**atp1 (ATP synthase subunit alpha), Hordeum vulgare [A0A191TDI3]**

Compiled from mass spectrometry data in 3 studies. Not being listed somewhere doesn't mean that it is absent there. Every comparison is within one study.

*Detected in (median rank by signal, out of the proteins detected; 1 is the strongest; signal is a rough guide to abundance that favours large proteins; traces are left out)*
• root	#17 of 1900 (1 study)
• shoot	#23 of 1800 (1 study)
• root tip	#130 of 3900 (1 study)

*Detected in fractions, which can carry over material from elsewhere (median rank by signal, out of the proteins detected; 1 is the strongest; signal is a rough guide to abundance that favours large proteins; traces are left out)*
• root tip, chromosome-depleted fraction	#45 of 4200 (1 study)
• root tip, chromosomes	#74 of 3400 (1 study)
• fermented brewer's spent grain extract, acid-precipitated protein product (Rhizopus arrhizus with Hordeum vulgare)	#16 of 140 (1 study)